# Protein composition of isolated chloroplasts from wild-type Arabidopsis thaliana (1 to 173 of 347)

Chloroplasts were isolated from wild-type Arabidopsis thaliana plants and their proteins measured by label-free SWATH, a data-independent mass spectrometry method. These wild-type plants serve as the reference for a comparison with a tcr mutant.

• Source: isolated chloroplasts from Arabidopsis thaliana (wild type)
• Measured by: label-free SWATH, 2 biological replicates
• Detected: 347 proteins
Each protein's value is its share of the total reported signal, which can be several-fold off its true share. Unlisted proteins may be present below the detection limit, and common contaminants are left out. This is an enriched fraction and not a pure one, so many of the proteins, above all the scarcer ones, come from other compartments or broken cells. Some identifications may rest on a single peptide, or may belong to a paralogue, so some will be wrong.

| rank | symbol | accession | name | amount (%) |
| --- | --- | --- | --- | --- |
| 1 | atpA | P56757 | ATP synthase subunit alpha, chloroplastic | 7.9 |
| 2 | psbA | P83755 | Photosystem II protein D1 | 6.9 |
| 3 | atpB | P19366 | ATP synthase subunit beta, chloroplastic | 6.7 |
| 4 | psaA | P56766 | Photosystem I P700 chlorophyll a apoprotein A1 | 6.6 |
| 5 | rbcL | O03042 | Ribulose bisphosphate carboxylase large chain | 5.2 |
| 6 | psaB | P56767 | Photosystem I P700 chlorophyll a apoprotein A2 | 5 |
| 7 | psbB | P56777 | Photosystem II CP47 reaction center protein | 3.8 |
| 8 | RCA | P10896 | Ribulose bisphosphate carboxylase/oxygenase activase, chloroplastic | 3.5 |
| 9 | PSAL | Q9SUI4 | Photosystem I reaction center subunit XI, chloroplastic | 3.3 |
| 10 | psbC | P56778 | Photosystem II CP43 reaction center protein | 3 |
| 11 | psbD | P56761 | Photosystem II D2 protein | 2.8 |
| 12 | petA | P56771 | Cytochrome f | 2.4 |
| 13 | PSBP1 | Q42029 | Oxygen-evolving enhancer protein 2-1, chloroplastic | 2 |
| 14 | LHCB5 | Q9XF89 | Chlorophyll a-b binding protein CP26, chloroplastic | 2 |
| 15 | psbF | P62095 | Cytochrome b559 subunit beta | 1.7 |
| 16 | LHCB4.1 | Q07473 | Chlorophyll a-b binding protein CP29.1, chloroplastic | 1.6 |
| 17 | PSBS | Q9XF91 | Photosystem II 22 kDa protein, chloroplastic | 1.5 |
| 18 | PSBO1 | P23321 | Oxygen-evolving enhancer protein 1-1, chloroplastic | 1.3 |
| 19 | BCA1 | P27140 | Beta carbonic anhydrase 1, chloroplastic | 1.1 |
| 20 | ATPC1 | Q01908 | ATP synthase gamma chain 1, chloroplastic | 1.1 |
| 21 | LHCB1.3 | P04778 | Chlorophyll a-b binding protein 1, chloroplastic | 1.1 |
| 22 | PSAF | Q9SHE8 | Photosystem I reaction center subunit III, chloroplastic | 1.1 |
| 23 | petC | Q9ZR03 | Cytochrome b6-f complex iron-sulfur subunit, chloroplastic | 1 |
| 24 | PSAK | Q9SUI5 | Photosystem I reaction center subunit psaK, chloroplastic | 1 |
| 25 | PSAE1 | Q9S831 | Photosystem I reaction center subunit IV A, chloroplastic | 0.86 |
| 26 | PAP6 | Q9LW57 | Plastid-lipid-associated protein 6, chloroplastic | 0.83 |
| 27 | petB | P56773 | Cytochrome b6 | 0.81 |
| 28 | psaC | P62090 | Photosystem I iron-sulfur center | 0.79 |
| 29 | LFNR1 | Q9FKW6 | Ferredoxin--NADP reductase, leaf isozyme 1, chloroplastic | 0.74 |
| 30 | GLN2 | Q43127 | Glutamine synthetase, chloroplastic/mitochondrial | 0.7 |
| 31 | CAS | Q9FN48 | Calcium sensing receptor, chloroplastic | 0.69 |
| 32 | PSAN | P49107 | Photosystem I reaction center subunit N, chloroplastic | 0.67 |
| 33 | psbE | P56779 | Cytochrome b559 subunit alpha | 0.61 |
| 34 | LFNR2 | Q8W493 | Ferredoxin--NADP reductase, leaf isozyme 2, chloroplastic | 0.55 |
| 35 | PTAC16 | Q9STF2 | Protein PLASTID TRANSCRIPTIONALLY ACTIVE 16, chloroplastic | 0.54 |
| 36 | PSAG | Q9S7N7 | Photosystem I reaction center subunit V, chloroplastic | 0.54 |
| 37 | TUFA | P17745 | Elongation factor Tu, chloroplastic | 0.51 |
| 38 | RBCS-1A | P10795 | Ribulose bisphosphate carboxylase small subunit 1A, chloroplastic | 0.49 |
| 39 | LHCB3 | Q9S7M0 | Chlorophyll a-b binding protein 3, chloroplastic | 0.49 |
| 40 | PGK1 | Q9LD57 | Phosphoglycerate kinase 1, chloroplastic | 0.46 |
| 41 | FBA2 | Q944G9 | Fructose-bisphosphate aldolase 2, chloroplastic | 0.42 |
| 42 | At1g54780 | Q9ZVL6 | UPF0603 protein At1g54780, chloroplastic | 0.42 |
| 43 | LHCB4.2 | Q9XF88 | Chlorophyll a-b binding protein CP29.2, chloroplastic | 0.38 |
| 44 | FTSH2 | O80860 | ATP-dependent zinc metalloprotease FTSH 2, chloroplastic | 0.37 |
| 45 | atpF | P56759 | ATP synthase subunit b, chloroplastic | 0.35 |
| 46 | LHCA3 | Q9SY97 | Photosystem I chlorophyll a/b-binding protein 3-1, chloroplastic | 0.34 |
| 47 | RBCS-3B | P10798 | Ribulose bisphosphate carboxylase small subunit 3B, chloroplastic | 0.32 |
| 48 | LHCA4 | P27521 | Chlorophyll a-b binding protein 4, chloroplastic | 0.29 |
| 49 | atpE | P09468 | ATP synthase epsilon chain, chloroplastic | 0.28 |
| 50 | FBA1 | Q9SJU4 | Fructose-bisphosphate aldolase 1, chloroplastic | 0.27 |
| 51 | CYP74A | Q96242 | Allene oxide synthase, chloroplastic | 0.25 |
| 52 | HCF136 | O82660 | Photosystem II stability/assembly factor HCF136, chloroplastic | 0.24 |
| 53 | PSAO | Q949Q5 | Photosystem I subunit O | 0.24 |
| 54 | STR4 | Q9M158 | Rhodanese-like domain-containing protein 4, chloroplastic | 0.24 |
| 55 | CHLP | Q9CA67 | Geranylgeranyl diphosphate reductase, chloroplastic | 0.24 |
| 56 | LOX2 | P38418 | Lipoxygenase 2, chloroplastic | 0.24 |
| 57 | CLPC1 | Q9FI56 | Chaperone protein ClpC1, chloroplastic | 0.23 |
| 58 | At5g08690 | P83484 | ATP synthase subunit beta-2, mitochondrial | 0.21 |
| 59 | PORB | P21218 | Protochlorophyllide reductase B, chloroplastic | 0.21 |
| 60 | PAP3 | O82291 | Probable plastid-lipid-associated protein 3, chloroplastic | 0.2 |
| 61 | PMDH2 | Q9ZP05 | Malate dehydrogenase 2, peroxisomal | 0.2 |
| 62 | ATPD | Q9SSS9 | ATP synthase subunit delta, chloroplastic | 0.19 |
| 63 | TIC62 | Q8H0U5 | Protein TIC 62, chloroplastic | 0.19 |
| 64 | PSBQ2 | Q41932 | Oxygen-evolving enhancer protein 3-2, chloroplastic | 0.18 |
| 65 | PSBQ1 | Q9XFT3 | Oxygen-evolving enhancer protein 3-1, chloroplastic | 0.17 |
| 66 | BCA2 | P42737 | Beta carbonic anhydrase 2, chloroplastic | 0.17 |
| 67 | PGRL1A | Q8H112 | PGR5-like protein 1A, chloroplastic | 0.16 |
| 68 | HEMC | Q43316 | Porphobilinogen deaminase, chloroplastic | 0.16 |
| 69 | DIT1 | Q9LXV3 | Dicarboxylate transporter 1, chloroplastic | 0.15 |
| 70 | At3g15360 | Q9SEU6 | Thioredoxin M4, chloroplastic | 0.15 |
| 71 | CPN60B1 | P21240 | Chaperonin 60 subunit beta 1, chloroplastic | 0.15 |
| 72 | PATL1 | Q56WK6 | Patellin-1 | 0.14 |
| 73 | CURT1A | O04616 | Protein CURVATURE THYLAKOID 1A, chloroplastic | 0.14 |
| 74 | PRXIIE | Q949U7 | Peroxiredoxin-2E, chloroplastic | 0.14 |
| 75 | MET1 | Q94BS2 | Protein MET1, chloroplastic | 0.13 |
| 76 | TL29 | P82281 | Thylakoid lumenal 29 kDa protein, chloroplastic | 0.13 |
| 77 | RPS1 | Q93VC7 | Small ribosomal subunit protein bS1c | 0.13 |
| 78 | GLO1 | Q9LRR9 | Glycolate oxidase 1 | 0.13 |
| 79 | GAPA1 | P25856 | Glyceraldehyde-3-phosphate dehydrogenase GAPA1, chloroplastic | 0.13 |
| 80 | HSP70-7 | Q9LTX9 | Heat shock 70 kDa protein 7, chloroplastic | 0.13 |
| 81 | TIF4A-2 | P41377 | Eukaryotic initiation factor 4A-2 | 0.12 |
| 82 | CP29B | Q9ZUU4 | RNA-binding protein CP29B, chloroplastic | 0.12 |
| 83 | LOS1 | Q9ASR1 | Elongation factor 2 | 0.12 |
| 84 | PAP1 | O81439 | Probable plastid-lipid-associated protein 1, chloroplastic | 0.12 |
| 85 | RBCS-1B | P10796 | Ribulose bisphosphate carboxylase small subunit 1B, chloroplastic | 0.12 |
| 86 | MPT3 | Q9FMU6 | Mitochondrial phosphate carrier protein 3, mitochondrial | 0.11 |
| 87 | FKBP16-4 | Q9SR70 | Peptidyl-prolyl cis-trans isomerase FKBP16-4, chloroplastic | 0.11 |
| 88 | LHCA2 | Q9SYW8 | Photosystem I chlorophyll a/b-binding protein 2, chloroplastic | 0.1 |
| 89 | PSAD2 | Q9SA56 | Photosystem I reaction center subunit II-2, chloroplastic | 0.098 |
| 90 | LHCA1 | Q01667 | Chlorophyll a-b binding protein 6, chloroplastic | 0.086 |
| 91 | SAHH1 | O23255 | Adenosylhomocysteinase 1 | 0.085 |
| 92 | PNSB1 | Q9S9N6 | Photosynthetic NDH subunit of subcomplex B 1, chloroplastic | 0.084 |
| 93 | PPL1 | P82538 | PsbP-like protein 1, chloroplastic | 0.08 |
| 94 | THF1 | Q9SKT0 | Protein THYLAKOID FORMATION 1, chloroplastic | 0.077 |
| 95 | CYP37 | P82869 | Peptidyl-prolyl cis-trans isomerase CYP37, chloroplastic | 0.076 |
| 96 | STR9 | O48529 | Rhodanese-like domain-containing protein 9, chloroplastic | 0.075 |
| 97 | GLDP1 | Q94B78 | Glycine dehydrogenase (decarboxylating) 1, mitochondrial | 0.074 |
| 98 | HSP90-2 | P55737 | Heat shock protein 90-2 | 0.073 |
| 99 | AVP1 | P31414 | Pyrophosphate-energized vacuolar membrane proton pump 1 | 0.07 |
| 100 | METK4 | Q9LUT2 | S-adenosylmethionine synthase 4 | 0.069 |
| 101 | ZEP | Q9FGC7 | Zeaxanthin epoxidase, chloroplastic | 0.068 |
| 102 | GDCST | O65396 | Aminomethyltransferase, mitochondrial | 0.066 |
| 103 | MPH1 | Q9FL44 | Protein MAINTENANCE OF PSII UNDER HIGH LIGHT 1 | 0.065 |
| 104 | GAPB | P25857 | Glyceraldehyde-3-phosphate dehydrogenase GAPB, chloroplastic | 0.065 |
| 105 | FTSH8 | Q8W585 | ATP-dependent zinc metalloprotease FTSH 8, chloroplastic | 0.063 |
| 106 | TKL-1 | Q8RWV0 | Transketolase-1, chloroplastic | 0.062 |
| 107 | PSAE2 | Q9S714 | Photosystem I reaction center subunit IV B, chloroplastic | 0.061 |
| 108 | CPEFG | Q9SI75 | Elongation factor G, chloroplastic | 0.061 |
| 109 | FBA8 | Q9LF98 | Fructose-bisphosphate aldolase 8, cytosolic | 0.06 |
| 110 | PSBR | P27202 | Photosystem II 10 kDa polypeptide, chloroplastic | 0.059 |
| 111 | At5g58330 | Q8H1E2 | Malate dehydrogenase [NADP], chloroplastic | 0.059 |
| 112 | rps3 | P56798 | Small ribosomal subunit protein uS3c | 0.055 |
| 113 | RAN3 | Q8H156 | GTP-binding nuclear protein Ran-3 | 0.052 |
| 114 | CSP41B | Q9SA52 | Chloroplast stem-loop binding protein of 41 kDa b, chloroplastic | 0.051 |
| 115 | PNSB2 | Q94AQ8 | Photosynthetic NDH subunit of subcomplex B 2, chloroplastic | 0.049 |
| 116 | CAT3 | Q42547 | Catalase-3 | 0.049 |
| 117 | PORC | O48741 | Protochlorophyllide reductase C, chloroplastic | 0.049 |
| 118 | VTE3 | Q9LY74 | 2-methyl-6-phytyl-1,4-hydroquinone methyltransferase, chloroplastic | 0.048 |
| 119 | At4g02530 | O22773 | Thylakoid lumenal 16.5 kDa protein, chloroplastic | 0.047 |
| 120 | ARF2-A | Q9LQC8 | ADP-ribosylation factor 2-A | 0.047 |
| 121 | PRXQ | Q9LU86 | Peroxiredoxin Q, chloroplastic | 0.046 |
| 122 | CPN60A1 | P21238 | Chaperonin 60 subunit alpha 1, chloroplastic | 0.045 |
| 123 | TGG2 | Q9C5C2 | Myrosinase 2 | 0.043 |
| 124 | TUBA3 | Q56WH1 | Tubulin alpha-3 chain | 0.042 |
| 125 | GLYK | Q944I4 | D-glycerate 3-kinase, chloroplastic | 0.042 |
| 126 | GRF1 | P42643 | 14-3-3-like protein GF14 chi | 0.042 |
| 127 | TRX3 | Q42403 | Thioredoxin H3 | 0.042 |
| 128 | CYP26-2 | F4HTT6 | Peptidyl-prolyl cis-trans isomerase CYP26-2, chloroplastic | 0.041 |
| 129 | CP31A | Q04836 | 31 kDa ribonucleoprotein, chloroplastic | 0.041 |
| 130 | TIP1-2 | Q41963 | Aquaporin TIP1-2 | 0.041 |
| 131 | OASB | P47999 | Cysteine synthase, chloroplastic/chromoplastic | 0.041 |
| 132 | At5g57250 | Q9LVD3 | Pentatricopeptide repeat-containing protein At5g57250, mitochondrial | 0.04 |
| 133 | GSTF9 | O80852 | Glutathione S-transferase F9 | 0.04 |
| 134 | HPR | Q9C9W5 | Glycerate dehydrogenase HPR, peroxisomal | 0.039 |
| 135 | STR10 | Q9SR92 | Rhodanese-like domain-containing protein 10 | 0.038 |
| 136 | PSB27-1 | Q9LR64 | Photosystem II repair protein PSB27-H1, chloroplastic | 0.038 |
| 137 | SHM1 | Q9SZJ5 | Serine hydroxymethyltransferase 1, mitochondrial | 0.037 |
| 138 | PSBO2 | Q9S841 | Oxygen-evolving enhancer protein 1-2, chloroplastic | 0.036 |
| 139 | RPL34A | Q42351 | Large ribosomal subunit protein eL34z | 0.035 |
| 140 | PNSL5 | Q9ASS6 | Photosynthetic NDH subunit of lumenal location 5, chloroplastic | 0.035 |
| 141 | PIP2-1 | P43286 | Aquaporin PIP2-1 | 0.035 |
| 142 | PAP9 | Q9M2P7 | Probable plastid-lipid-associated protein 9, chloroplastic | 0.033 |
| 143 | At1g24360 | P33207 | 3-oxoacyl-[acyl-carrier-protein] reductase, chloroplastic | 0.032 |
| 144 | PPOX1 | P55826 | Protoporphyrinogen oxidase 1, chloroplastic | 0.032 |
| 145 | PAP12 | Q8LAP6 | Probable plastid-lipid-associated protein 12, chloroplastic | 0.032 |
| 146 | GRF9 | Q96299 | 14-3-3-like protein GF14 mu | 0.032 |
| 147 | RPL12B | Q9LFH5 | Large ribosomal subunit protein uL11y | 0.032 |
| 148 | METK3 | Q9SJL8 | S-adenosylmethionine synthase 3 | 0.032 |
| 149 | At1g03680 | O48737 | Thioredoxin M1, chloroplastic | 0.032 |
| 150 | RPS3A | Q9SIP7 | Small ribosomal subunit protein uS3z | 0.031 |
| 151 | FTSH5 | Q9FH02 | ATP-dependent zinc metalloprotease FTSH 5, chloroplastic | 0.031 |
| 152 | GSTF10 | P42761 | Glutathione S-transferase F10 | 0.031 |
| 153 | TPT | Q9ZSR7 | Triose phosphate/phosphate translocator TPT, chloroplastic | 0.03 |
| 154 | TIC55 | Q9SK50 | Protein TIC 55, chloroplastic | 0.03 |
| 155 | ndhH | P56753 | NAD(P)H-quinone oxidoreductase subunit H, chloroplastic | 0.029 |
| 156 | rpl2-A | P56791 | Large ribosomal subunit protein uL2cz/uL2cy | 0.029 |
| 157 | ndhB2 | P0CC33 | NAD(P)H-quinone oxidoreductase subunit 2 B, chloroplastic | 0.028 |
| 158 | RPS27AC | P59233 | Ubiquitin-ribosomal protein eS31x fusion protein | 0.028 |
| 159 | RPL15 | P25873 | Large ribosomal subunit protein uL15c | 0.028 |
| 160 | SOQ1 | Q8VZ10 | Protein SUPPRESSOR OF QUENCHING 1, chloroplastic | 0.028 |
| 161 | CYSC1 | Q9S757 | Bifunctional L-3-cyanoalanine synthase/cysteine synthase C1, mitochondrial | 0.028 |
| 162 | RPP0B | Q42112 | Large ribosomal subunit protein uL10y | 0.027 |
| 163 | At5g35170 | Q8VYL1 | Adenylate kinase 5, chloroplastic | 0.027 |
| 164 | DEGP1 | O22609 | Protease Do-like 1, chloroplastic | 0.026 |
| 165 | PIP1-2 | Q06611 | Aquaporin PIP1-2 | 0.026 |
| 166 | RABA1B | Q39222 | Ras-related protein RABA1b | 0.026 |
| 167 | TUBA6 | P29511 | Tubulin alpha-6 chain | 0.026 |
| 168 | FTSH1 | Q39102 | ATP-dependent zinc metalloprotease FTSH 1, chloroplastic | 0.026 |
| 169 | RPL9B | P49209 | Large ribosomal subunit protein uL6z/uL6y | 0.025 |
| 170 | CHLI1 | P16127 | Magnesium-chelatase subunit ChlI-1, chloroplastic | 0.025 |
| 171 | NDPK3 | O49203 | Nucleoside diphosphate kinase III, chloroplastic/mitochondrial | 0.025 |
| 172 | At5g65350 | Q9FKQ3 | Histone H3-like 5 | 0.024 |
| 173 | CSP41A | Q9LYA9 | Chloroplast stem-loop binding protein of 41 kDa a, chloroplastic | 0.024 |

Thylakoid energy-converting complexes lead the list: chloroplast ATP synthase, the photosystem I and II reaction-centre cores, cytochrome b6f and light-harvesting proteins, together with the Rubisco large subunit and Rubisco activase. Values are each protein's share of the total measured signal, not absolute amounts.